klc4 Kinesin light chain in Danio rerio [ENSDARP00000111523]

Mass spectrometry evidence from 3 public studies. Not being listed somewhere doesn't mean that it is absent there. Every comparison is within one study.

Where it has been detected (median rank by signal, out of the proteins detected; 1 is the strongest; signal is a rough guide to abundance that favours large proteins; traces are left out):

- atrium | #3000 of 5300 (1 study)
- ventricle | #3100 of 5000 (1 study)
- larva | #3600 of 6000 (1 study)
- larval trunk | #3800 of 5700 (1 study)